PA4633 – Probable chemotaxis transducer, Pseudomonas aeruginosa

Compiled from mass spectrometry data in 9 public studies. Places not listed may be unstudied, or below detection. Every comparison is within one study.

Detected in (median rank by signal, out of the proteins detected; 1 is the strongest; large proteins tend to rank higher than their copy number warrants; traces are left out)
  cultured cells (Pseudomonas aeruginosa with Pseudomonas phage phiKZ) — #550 of 3300 (1 study)
  cultured cells (Pseudomonas aeruginosa with Pseudomonas phage WCHPA-P1) — #660 of 3400 (1 study)
  cultured cells — #1000 of 3100 (8 studies, middle half 520 to 1400)
  intracellular in epithelial cells (Pseudomonas aeruginosa with Homo sapiens) — #2900 of 4200 (1 study)

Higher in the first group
  Pseudomonas aeruginosa clinical isolate LESB58 grown in cation-adjusted Mueller-Hinton broth; carbenicillin (4 h) vs untreated 4 h control: 1.6x (n=4)